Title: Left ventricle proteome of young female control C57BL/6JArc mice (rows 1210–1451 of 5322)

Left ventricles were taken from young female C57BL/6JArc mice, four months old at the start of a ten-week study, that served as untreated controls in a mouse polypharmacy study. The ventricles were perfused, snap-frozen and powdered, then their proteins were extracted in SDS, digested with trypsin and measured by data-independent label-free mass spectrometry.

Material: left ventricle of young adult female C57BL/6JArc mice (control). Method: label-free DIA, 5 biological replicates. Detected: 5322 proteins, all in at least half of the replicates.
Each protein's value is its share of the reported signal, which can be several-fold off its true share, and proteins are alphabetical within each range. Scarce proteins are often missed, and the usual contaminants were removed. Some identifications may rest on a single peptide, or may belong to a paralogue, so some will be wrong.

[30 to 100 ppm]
gene	accession
Abracl	Q4KML4
Acot7	Q91V12
Acot9	Q9R0X4
Actn3	O88990
Akap1	O08715
Akr1e2	Q9DCT1
Aldh1l1	Q8R0Y6
Anxa4	P97429
Ap2a1	P17426
Ap2a2	P17427
Ap2m1	P84091
Apeh	Q8R146
Apip	Q9WVQ5
Apmap	Q9D7N9
Arpc1a	Q9R0Q6
Arpc5	Q9CPW4
As3mt	Q91WU5
Asph	Q8BSY0
Atp5mj	P56379
Atpaf2	Q91YY4
Bckdk	O55028
Bcs1l	Q9CZP5
Bgn	P28653
Blmh	Q8R016
Blvra	Q9CY64
Cacna2d1	O08532
Capza1	P47753
Cast	P51125
Cd300lg	Q1ERP8
Cdv3	Q4VAA2
Cenpv	Q9CXS4
Cfh	P06909
Cisd2	Q9CQB5
Ckmt1	P30275
Clpb	Q60649
Clu	Q06890
Col1a2	Q01149
Copa	Q8CIE6
Cops6	O88545
Coq4	Q8BGB8
Cox15	Q8BJ03
Cpox	P36552
Cpt1a	P97742
Crk	Q64010
Cse1l	Q9ERK4
Csrp1	P97315
Cst3	P21460
Cttn	Q60598
Cul5	Q9D5V5
Cygb	Q9CX80
Dad1	P61804
Dap3	Q9ER88
Dcakd	Q8BHC4
Dcn	P28654
Dctn1	O08788
Ddah2	Q99LD8
Ddb1	Q3U1J4
Ddost	O54734
Ddx1	Q91VR5
Diablo	Q9JIQ3
Dip2b	Q3UH60
Dnaja4	Q9JMC3
Dnajb4	Q9D832
Dnajc11	Q5U458
Dnm2	P39054
Dusp3	Q9D7X3
Ecsit	Q9QZH6
Eif2a	Q8BJW6
Eif2s1	Q6ZWX6
Eif2s3x	Q9Z0N1
Eif3f	Q9DCH4
Eif3h	Q91WK2
Eif3j1/Eif3j2	Q3UGC7
Eif4e	P63073
Eif4g1	Q6NZJ6
Eml1	Q05BC3
Ephb6	O08644
Etf1	Q8BWY3
Farp2	Q91VS8
Fbp2	P70695
Fbxo40	P62932
Fdx1	P46656
Fgf1	P61148
Flad1	Q8R123
Flot1	O08917
Flot2	Q60634
Fmc1	Q9CR13
Fmnl1	Q9JL26
Fxr1	Q61584
G3bp1	P97855
Ganab	Q8BHN3
Gcsh	Q91WK5
Gfm2	Q8R2Q4
Glul	P15105
Gna11	P21278
Golph3l	Q8R088
Gpd2	Q64521
Grb2	Q60631
Gsk3b	Q9WV60
Gsr	P47791
H2-D1	P01899
Hdhd2	Q3UGR5
Hdlbp	Q8VDJ3
Hnrnpf	Q9Z2X1
Hrg	Q9ESB3
Hscb	Q8K3A0
Isca1	Q9D924
Itgb6	Q9Z0T9
Itih2	Q61703
Kars1	Q99MN1
Kif5a	P33175
Kras	P32883
Lasp1	Q61792
Lbr	Q3U9G9
Lclat1	Q3UN02
Ldhd	Q7TNG8
Limch1	Q3UH68
Lman1	Q9D0F3
Lmcd1	Q8VEE1
Lmnb2	P21619
Lmod2	Q3UHZ5
Lpp	Q8BFW7
Lrrc59	Q922Q8
Macroh2a2	Q8CCK0
Mapk1	P63085
Mapk14	P47811
Mcam	Q8R2Y2
Mcur1	Q9CXD6
Mecp2	Q9Z2D6
Mix23	Q8R3Q6
Mpst	Q99J99
Mpv17	P19258
Mrpl11	Q9CQF0
Mrpl2	Q9D773
Mrpl21	Q9D1N9
Mrpl23	O35972
Mrpl39	Q9JKF7
Mrpl41	Q9CQN7
Mrpl47	Q8K2Y7
Mrpl49	Q9CQ40
Mrps22	Q9CXW2
Mrps27	Q8BK72
Msl1	Q6PDM1
Mtatp6	P00848
Mtpn	P62774
Mvp	Q9EQK5
Myh1	Q5SX40
Myh14	Q6URW6
Mypn	Q5DTJ9
Myzap	Q3UIJ9
Naa15	Q80UM3
Nadk2	Q8C5H8
Nars1	Q8BP47
Ncl	P09405
Nlrx1	Q3TL44
Nme1	P15532
Nme3	Q9WV85
Nono	Q99K48
Nudc	O35685
Nudt3	Q9JI46
Nudt8	Q9CR24
Nup155	Q99P88
Ogn	Q62000
Otub1	Q7TQI3
Oxa1l	Q8BGA9
P06330	P06330
Pabpc1	P29341
Palld	Q9ET54
Pam16	Q9CQV1
Parl	Q5XJY4
Pdap1	Q3UHX2
Pdpr	Q7TSQ8
Phospho1	Q8R2H9
Plaa	P27612
Pnp	P23492
Polb	Q8K409
Ppm1b	P36993
Ppp1ca	P62137
Ppp1r3a	Q99MR9
Ppp1r7	Q3UM45
Prkag1	O54950
Prpf19	Q99KP6
Psmc6	P62334
Psmd4	O35226
Psmd6	Q99JI4
Psmd8	Q9CX56
Pten	O08586
Ptpa	P58389
Ptpn11	P35235
Pxmp2	P42925
Qars1	Q8BML9
Rab5c	P35278
Rala	P63321
Rars1	Q9D0I9
Rdh14	Q9ERI6
Rhot2	Q8JZN7
Rida	P52760
Rnpep	Q8VCT3
Rpl21	O09167
Rpl29	P47915
Rps10	P63325
Rps29	P62274
Rps6ka3	P18654
Rtcb	Q99LF4
Scrn2	Q8VCA8
Sec23a	Q01405
Sec61b	Q9CQS8
Septin7	O55131
Sgta	Q8BJU0
Sirt3	Q8R104
Slc30a9	Q5IRJ6
Slc7a5	Q9Z127
Smpx	Q9DC77
Snd1	Q78PY7
Snx3	O70492
Spg7	Q3ULF4
Spryd4	Q91WK1
Srsf5	O35326
Srsf7	Q8BL97
Stx7	O70439
Supv3l1	Q80YD1
Surf1	P09925
Synj2bp	Q9D6K5
Tigar	Q8BZA9
Timm21	Q8CCM6
Timm8a1	Q9WVA2
Tmed10	Q9D1D4
Tmem182	B2RVY9
Tmem70	Q921N7
Tns2	Q8CGB6
Tom1	O88746
Tomm40l	Q9CZR3
Tomm70	Q9CZW5
Tpd52l2	Q9CYZ2
Tpp1	O89023
Tsg101	Q61187
Vars1	Q9Z1Q9
Vps25	Q9CQ80
Vtn	P29788
Vwa5a	Q99KC8
Yars2	Q8BYL4
Ylpm1	Q9R0I7